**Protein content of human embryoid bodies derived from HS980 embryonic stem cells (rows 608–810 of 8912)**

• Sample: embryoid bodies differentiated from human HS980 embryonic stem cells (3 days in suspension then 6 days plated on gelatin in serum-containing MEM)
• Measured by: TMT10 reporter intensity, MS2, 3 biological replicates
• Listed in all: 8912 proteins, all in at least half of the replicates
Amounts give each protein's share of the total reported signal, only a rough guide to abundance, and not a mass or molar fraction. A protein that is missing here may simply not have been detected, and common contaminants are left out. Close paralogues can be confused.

| Rank | Gene name | Name | Amount (%) |
| --- | --- | --- | --- |
| 608 | TLE3 | Transducin-like enhancer protein 3 | 0.034 |
| 609 | PYGL | Glycogen phosphorylase, liver form | 0.034 |
| 610 | ATXN2L | Ataxin-2-like protein | 0.034 |
| 611 | RPS11 | Small ribosomal subunit protein uS17 | 0.034 |
| 612 | NOP2 | 28S rRNA (cytosine(4447)-C(5))-methyltransferase | 0.034 |
| 613 | HP1BP3 | Heterochromatin protein 1-binding protein 3 | 0.034 |
| 614 | FLII | Protein flightless-1 homolog | 0.034 |
| 615 | CSTF3 | Cleavage stimulation factor subunit 3 | 0.034 |
| 616 | PYGB | Glycogen phosphorylase, brain form | 0.034 |
| 617 | UGDH | UDP-glucose 6-dehydrogenase | 0.034 |
| 618 | CUL5 | Cullin-5 | 0.034 |
| 619 | NDUFS1 | NADH-ubiquinone oxidoreductase 75 kDa subunit, mitochondrial | 0.034 |
| 620 | DIDO1 | Death-inducer obliterator 1 | 0.034 |
| 621 | MYH14 | Myosin-14 | 0.034 |
| 622 | PRPF40A | Pre-mRNA-processing factor 40 homolog A | 0.033 |
| 623 | UTP20 | Small subunit processome component 20 homolog | 0.033 |
| 624 | KLC1 | Kinesin light chain 1 | 0.033 |
| 625 | SUCLG2 | Succinate--CoA ligase [GDP-forming] subunit beta, mitochondrial | 0.033 |
| 626 | PITPNB | Phosphatidylinositol transfer protein beta isoform | 0.033 |
| 627 | CPNE3 | Copine-3 | 0.033 |
| 628 | CBX5 | Chromobox protein homolog 5 | 0.033 |
| 629 | AGL | Glycogen debranching enzyme | 0.033 |
| 630 | DDX18 | ATP-dependent RNA helicase DDX18 | 0.033 |
| 631 | TUBB6 | Tubulin beta-6 chain | 0.033 |
| 632 | PBDC1 | Protein PBDC1 | 0.033 |
| 633 | SEC23IP | SEC23-interacting protein | 0.033 |
| 634 | F11R | Junctional adhesion molecule A | 0.033 |
| 635 | ALDH18A1 | Delta-1-pyrroline-5-carboxylate synthase | 0.033 |
| 636 | HNRNPF | Heterogeneous nuclear ribonucleoprotein F | 0.033 |
| 637 | NOP58 | Nucleolar protein 58 | 0.033 |
| 638 | RPS10 |  | 0.033 |
| 639 | PAPOLA | Poly(A) polymerase alpha | 0.033 |
| 640 | SLC25A24 | Mitochondrial adenyl nucleotide antiporter SLC25A24 | 0.033 |
| 641 | HNRNPA0 | Heterogeneous nuclear ribonucleoprotein A0 | 0.033 |
| 642 | ACTR2 | Actin-related protein 2 | 0.033 |
| 643 | FARSB | Phenylalanine--tRNA ligase beta subunit | 0.033 |
| 644 | TRIM71 | E3 ubiquitin-protein ligase TRIM71 | 0.033 |
| 645 | HEATR1 | HEAT repeat-containing protein 1 | 0.033 |
| 646 | PTPN23 | Tyrosine-protein phosphatase non-receptor type 23 | 0.033 |
| 647 | PSAP | Prosaposin | 0.033 |
| 648 | EIF3L | Eukaryotic translation initiation factor 3 subunit L | 0.033 |
| 649 | AHCTF1 | Protein ELYS | 0.033 |
| 650 | RPS16 | Small ribosomal subunit protein uS9 | 0.032 |
| 651 | VPS35 | Vacuolar protein sorting-associated protein 35 | 0.032 |
| 652 | APEH | Acylamino-acid-releasing enzyme | 0.032 |
| 653 | ARHGEF2 | Rho guanine nucleotide exchange factor 2 | 0.032 |
| 654 | VPS13C | Intermembrane lipid transfer protein VPS13C | 0.032 |
| 655 | EIF4A3 | Eukaryotic initiation factor 4A-III | 0.032 |
| 656 | CTPS1 | CTP synthase 1 | 0.032 |
| 657 | PSPC1 | Paraspeckle component 1 | 0.032 |
| 658 | ATAD3B | ATPase family AAA domain-containing protein 3B | 0.032 |
| 659 | AIMP1 | Aminoacyl tRNA synthase complex-interacting multifunctional protein 1 | 0.032 |
| 660 | PCNA | Proliferating cell nuclear antigen | 0.032 |
| 661 | XPO5 | Exportin-5 | 0.032 |
| 662 | SWAP70 | Switch-associated protein 70 | 0.032 |
| 663 | VDAC2 | Non-selective voltage-gated ion channel VDAC2 | 0.032 |
| 664 | PSMC6 | 26S proteasome regulatory subunit 10B | 0.032 |
| 665 | HNRNPDL | Heterogeneous nuclear ribonucleoprotein D-like | 0.032 |
| 666 | AKR1A1 | Aldo-keto reductase family 1 member A1 | 0.032 |
| 667 | COL1A2 | Collagen alpha-2(I) chain | 0.032 |
| 668 | PPA1 | Inorganic pyrophosphatase | 0.032 |
| 669 | PRPF19 | Pre-mRNA-processing factor 19 | 0.032 |
| 670 | RPS6KA1 | Ribosomal protein S6 kinase alpha-1 | 0.032 |
| 671 | RNMT | mRNA cap guanine-N(7) methyltransferase | 0.032 |
| 672 | ANXA11 | Annexin A11 | 0.032 |
| 673 | IPO9 | Importin-9 | 0.032 |
| 674 | DAG1 | Dystroglycan 1 | 0.032 |
| 675 | CAPZA1 | F-actin-capping protein subunit alpha-1 | 0.032 |
| 676 | PKP3 | Plakophilin-3 | 0.032 |
| 677 | FKBP10 | Peptidyl-prolyl cis-trans isomerase FKBP10 | 0.032 |
| 678 | GLUD1 | Glutamate dehydrogenase 1, mitochondrial | 0.032 |
| 679 | VARS1 | Valine--tRNA ligase | 0.032 |
| 680 | EEF1D | Elongation factor 1-delta | 0.032 |
| 681 | CDC5L | Cell division cycle 5-like protein | 0.032 |
| 682 | FH | Fumarate hydratase, mitochondrial | 0.032 |
| 683 | ARHGAP1 | Rho GTPase-activating protein 1 | 0.031 |
| 684 | RRP12 | RRP12-like protein | 0.031 |
| 685 | STMN1 | Stathmin | 0.031 |
| 686 | CGNL1 | Cingulin-like protein 1 | 0.031 |
| 687 | HDGFL2 | Hepatoma-derived growth factor-related protein 2 | 0.031 |
| 688 | CDH1 | Cadherin-1 | 0.031 |
| 689 | AKAP9 | A-kinase anchor protein 9 | 0.031 |
| 690 | PRPS1 | Ribose-phosphate pyrophosphokinase 1 | 0.031 |
| 691 | ARID3A | AT-rich interactive domain-containing protein 3A | 0.031 |
| 692 | RPLP0/RPLP0P6 | Large ribosomal subunit protein uL10 | 0.031 |
| 693 | GLDC | Glycine dehydrogenase (decarboxylating), mitochondrial | 0.031 |
| 694 | GOT2 | Aspartate aminotransferase, mitochondrial | 0.031 |
| 695 | MYO1C | Unconventional myosin-Ic | 0.031 |
| 696 | CAPRIN1 | Caprin-1 | 0.031 |
| 697 | CUL3 | Cullin-3 | 0.031 |
| 698 | ARPC2 | Actin-related protein 2/3 complex subunit 2 | 0.031 |
| 699 | RRM1 | Ribonucleoside-diphosphate reductase large subunit | 0.031 |
| 700 | PDIA6 | Protein disulfide-isomerase A6 | 0.031 |
| 701 | GNAI2 | Guanine nucleotide-binding protein G(i) subunit alpha-2 | 0.031 |
| 702 | CLINT1 | Clathrin interactor 1 | 0.031 |
| 703 | MARS1 | Methionine--tRNA ligase, cytoplasmic | 0.031 |
| 704 | RBM28 | RNA-binding protein 28 | 0.031 |
| 705 | NAT10 | RNA cytidine acetyltransferase | 0.031 |
| 706 | NUP214 | Nuclear pore complex protein Nup214 | 0.031 |
| 707 | GRIPAP1 | GRIP1-associated protein 1 | 0.031 |
| 708 | SPATS2L | SPATS2-like protein | 0.031 |
| 709 | SRP14 | Signal recognition particle 14 kDa protein | 0.031 |
| 710 | SAE1 | SUMO-activating enzyme subunit 1 | 0.031 |
| 711 | MX1 | Interferon-induced GTP-binding protein Mx1 | 0.031 |
| 712 | GSPT1 | Eukaryotic peptide chain release factor GTP-binding subunit ERF3A | 0.031 |
| 713 | ANXA4 | Annexin A4 | 0.031 |
| 714 | S100A11 | Protein S100-A11 | 0.031 |
| 715 | GPC4 | Glypican-4 | 0.031 |
| 716 | MAP1A | Microtubule-associated protein 1A | 0.031 |
| 717 | AP3D1 | AP-3 complex subunit delta-1 | 0.031 |
| 718 | UNC45A | Protein unc-45 homolog A | 0.031 |
| 719 | EXOSC10 | Exosome complex component 10 | 0.031 |
| 720 | PDHB | Pyruvate dehydrogenase E1 component subunit beta, mitochondrial | 0.031 |
| 721 | CDK11B | Cyclin-dependent kinase 11B | 0.03 |
| 722 | PGM3 | Phosphoacetylglucosamine mutase | 0.03 |
| 723 | SKIC3 | Superkiller complex protein 3 | 0.03 |
| 724 | YLPM1 | YLP motif-containing protein 1 | 0.03 |
| 725 | PAFAH1B1 | Platelet-activating factor acetylhydrolase IB subunit beta | 0.03 |
| 726 | SHMT2 | Serine hydroxymethyltransferase, mitochondrial | 0.03 |
| 727 | UTP14A | U3 small nucleolar RNA-associated protein 14 homolog A | 0.03 |
| 728 | IFI16 | Gamma-interferon-inducible protein 16 | 0.03 |
| 729 | ANKRD17 | Ankyrin repeat domain-containing protein 17 | 0.03 |
| 730 | XPO7 | Exportin-7 | 0.03 |
| 731 | CDH3 | Cadherin-3 | 0.03 |
| 732 | WARS1 | Tryptophan--tRNA ligase, cytoplasmic | 0.03 |
| 733 | TFAM | Transcription factor A, mitochondrial | 0.03 |
| 734 | ENAH | Protein enabled homolog | 0.03 |
| 735 | MAT2A | S-adenosylmethionine synthase isoform type-2 | 0.03 |
| 736 | CORO1B | Coronin-1B | 0.03 |
| 737 | RPS6 | Small ribosomal subunit protein eS6 | 0.03 |
| 738 | GTF3C1 | General transcription factor 3C polypeptide 1 | 0.03 |
| 739 | PSMA1 | Proteasome subunit alpha type-1 | 0.03 |
| 740 | FKBP3 | Peptidyl-prolyl cis-trans isomerase FKBP3 | 0.03 |
| 741 | RPS18 | Small ribosomal subunit protein uS13 | 0.03 |
| 742 | ZFR | Zinc finger RNA-binding protein | 0.03 |
| 743 | LMO7 | LIM domain only protein 7 | 0.03 |
| 744 | HMGB3 | High mobility group protein B3 | 0.03 |
| 745 | UQCRC2 | Cytochrome b-c1 complex subunit 2, mitochondrial | 0.03 |
| 746 | SEPTIN2 | Septin-2 | 0.03 |
| 747 | DDX27 | Probable ATP-dependent RNA helicase DDX27 | 0.03 |
| 748 | ZNF185 | Zinc finger protein 185 | 0.03 |
| 749 | ZYX | Zyxin | 0.03 |
| 750 | RALGAPA1 | Ral GTPase-activating protein subunit alpha-1 | 0.03 |
| 751 | HK2 | Hexokinase-2 | 0.03 |
| 752 | RPL17 | Large ribosomal subunit protein uL22 | 0.03 |
| 753 | EMILIN2 | EMILIN-2 | 0.03 |
| 754 | ALDH9A1 | 4-trimethylaminobutyraldehyde dehydrogenase | 0.03 |
| 755 | CDC37 | Hsp90 co-chaperone Cdc37 | 0.03 |
| 756 | THBS1 | Thrombospondin-1 | 0.03 |
| 757 | GOLGA5 | Golgin subfamily A member 5 | 0.03 |
| 758 | EIF2S3/EIF2S3B | Eukaryotic translation initiation factor 2 subunit 3 | 0.03 |
| 759 | SRC | Proto-oncogene tyrosine-protein kinase Src | 0.03 |
| 760 | RPL21 | Large ribosomal subunit protein eL21 | 0.03 |
| 761 | TMOD3 | Tropomodulin-3 | 0.03 |
| 762 | STRAP | Serine-threonine kinase receptor-associated protein | 0.029 |
| 763 | TRIP11 | Thyroid receptor-interacting protein 11 | 0.029 |
| 764 | PPID | Peptidyl-prolyl cis-trans isomerase D | 0.029 |
| 765 | PNPT1 | Polyribonucleotide nucleotidyltransferase 1, mitochondrial | 0.029 |
| 766 | NUP155 | Nuclear pore complex protein Nup155 | 0.029 |
| 767 | OLFML3 | Olfactomedin-like protein 3 | 0.029 |
| 768 | EIF2S1 | Eukaryotic translation initiation factor 2 subunit 1 | 0.029 |
| 769 | H2AC25/H2AC7/H2AC4 | Histone H2A type 3 | 0.029 |
| 770 | PLIN3 | Perilipin-3 | 0.029 |
| 771 | DSTN | Destrin | 0.029 |
| 772 | SNRNP70 | U1 small nuclear ribonucleoprotein 70 kDa | 0.029 |
| 773 | PRP4K | Serine/threonine-protein kinase PRP4 homolog | 0.029 |
| 774 | RAI14 | Ankycorbin | 0.029 |
| 775 | IMPDH2 | Inosine-5'-monophosphate dehydrogenase 2 | 0.029 |
| 776 | FNBP1L | Formin-binding protein 1-like | 0.029 |
| 777 | ARID3B | AT-rich interactive domain-containing protein 3B | 0.029 |
| 778 | USP14 | Ubiquitin carboxyl-terminal hydrolase 14 | 0.029 |
| 779 | OGA | Protein O-GlcNAcase | 0.029 |
| 780 | EIF3E | Eukaryotic translation initiation factor 3 subunit E | 0.029 |
| 781 | IDH2 | Isocitrate dehydrogenase [NADP], mitochondrial | 0.029 |
| 782 | RNF20 | E3 ubiquitin-protein ligase BRE1A | 0.029 |
| 783 | NCAPD2 | Condensin complex subunit 1 | 0.029 |
| 784 | DLD | Dihydrolipoyl dehydrogenase, mitochondrial | 0.029 |
| 785 | ZC3H11A | Zinc finger CCCH domain-containing protein 11A | 0.029 |
| 786 | SNW1 | SNW domain-containing protein 1 | 0.029 |
| 787 | PRDX4 | Peroxiredoxin-4 | 0.029 |
| 788 | ISYNA1 | Inositol-3-phosphate synthase 1 | 0.029 |
| 789 | AGRN | Agrin | 0.029 |
| 790 | RPL24 | Large ribosomal subunit protein eL24 | 0.029 |
| 791 | PRDX3 | Thioredoxin-dependent peroxide reductase, mitochondrial | 0.029 |
| 792 | TRIM24 | Transcription intermediary factor 1-alpha | 0.029 |
| 793 | APMAP | Adipocyte plasma membrane-associated protein | 0.029 |
| 794 | YBX1 | Y-box-binding protein 1 | 0.029 |
| 795 | TPD52L2 | Tumor protein D54 | 0.029 |
| 796 | GSTO1 | Glutathione S-transferase omega-1 | 0.029 |
| 797 | SAP18 | Histone deacetylase complex subunit SAP18 | 0.029 |
| 798 | MANBA | Beta-mannosidase | 0.029 |
| 799 | STAU1 | Double-stranded RNA-binding protein Staufen homolog 1 | 0.029 |
| 800 | EPS15 | Epidermal growth factor receptor substrate 15 | 0.029 |
| 801 | EML4 | Echinoderm microtubule-associated protein-like 4 | 0.029 |
| 802 | MVP | Major vault protein | 0.029 |
| 803 | OGDH | 2-oxoglutarate dehydrogenase complex component E1 | 0.029 |
| 804 | FUS | RNA-binding protein FUS | 0.029 |
| 805 | RPL23A | Large ribosomal subunit protein uL23 | 0.029 |
| 806 | PDS5B | Sister chromatid cohesion protein PDS5 homolog B | 0.029 |
| 807 | LBR | Delta(14)-sterol reductase LBR | 0.029 |
| 808 | EIF3I | Eukaryotic translation initiation factor 3 subunit I | 0.028 |
| 809 | RP2 | Protein XRP2 | 0.028 |
| 810 | ZC3H18 | Zinc finger CCCH domain-containing protein 18 | 0.028 |